Rattus norvegicus Phpt1 (14 kDa phosphohistidine phosphatase)

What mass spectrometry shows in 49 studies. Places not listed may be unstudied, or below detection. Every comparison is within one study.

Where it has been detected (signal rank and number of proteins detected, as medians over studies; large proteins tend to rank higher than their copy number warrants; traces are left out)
- spermatids | rank 220 of 4200 (1 study)
- spermatocytes | rank 330 of 4300 (1 study)
- plantaris muscle | rank 180 of 1100 (1 study)
- right ventricle | rank 660 of 5300 (1 study)
- left ventricle | rank 730 of 5400 (1 study)
- left atrium | rank 750 of 5600 (1 study)
- right atrium | rank 780 of 5700 (1 study)
- cultured neuronal cells | rank 910 of 6300 (1 study)
- urine | rank 500 of 1900 (1 study)
- tibialis anterior muscle | rank 310 of 640 (1 study)
- bronchoalveolar lavage fluid | rank 270 of 470 (1 study)
- heart left ventricle | rank 780 of 3100 (2 studies, 580 to 980)
- ovary | rank 690 of 2400 (1 study)
- medial amygdala | rank 1100 of 4500 (1 study)
- cerebrospinal fluid | rank 500 of 990 (1 study)
- heart | rank 740 of 2100 (5 studies, 460 to 1200)
- cardiomyocytes | rank 1100 of 4000 (3 studies, 860 to 1300)
- thymus | rank 1100 of 3800 (1 study)
- INS-1 cells | rank 1300 of 5000 (1 study)
- hippocampus | rank 1300 of 4600 (8 studies, middle half 850 to 1700)
- cortical neurons | rank 1100 of 3300 (2 studies, 700 to 1500)
- medial prefrontal cortex | rank 1300 of 4500 (1 study)
- visual cortex | rank 910 of 1900 (1 study)
- neocortex | rank 1200 of 3300 (1 study)
- frontal cortex | rank 1800 of 6700 (1 study)
- Sertoli cells | rank 1500 of 4400 (1 study)
- nucleus accumbens | rank 1600 of 4600 (1 study)
- neurointermediate lobe of pituitary | rank 2100 of 7800 (1 study)
- cardiac fibroblasts | rank 1300 of 2800 (1 study)
- liver | rank 1500 of 3700 (5 studies, 940 to 2100)
- oligodendrocyte precursor cells | rank 1500 of 3400 (1 study)
- PC12 cells | rank 1600 of 3600 (1 study)
- primitive heart tube | rank 2400 of 7100 (1 study)
- astrocytes | rank 1700 of 3700 (1 study)
- heart primordium | rank 2500 of 7200 (1 study)
- cerebellum molecular layer | rank 2200 of 5100 (1 study)
- cerebellar white matter | rank 2300 of 4900 (1 study)

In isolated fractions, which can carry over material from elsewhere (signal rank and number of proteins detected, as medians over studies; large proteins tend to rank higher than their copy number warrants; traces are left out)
- cultured neuronal cells, culture medium | rank 620 of 2900 (1 study)

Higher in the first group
- 3 days of differentiation vs undifferentiated myoblasts, in membrane-enriched fraction of rat L6 myoblast cell line differentiated into myotubes: 1.3× (n=3)
- 7-day myotubes vs undifferentiated myoblasts, in membrane-enriched fraction of rat L6 myoblast cell line differentiated into myotubes: 2× (n=3)
- pork protein diet vs casein diet, in liver of male Sprague-Dawley rats: 2× (n=10)

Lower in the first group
- bile acid diet (1% w/w, 10 days) vs control diet, in colonic epithelial cells isolated from male Wistar Munich rats: 1.4× (n=5)
- Tbx18 transduction vs GFP transduction, in neonatal rat ventricular myocytes in culture: 1.3× (n=5)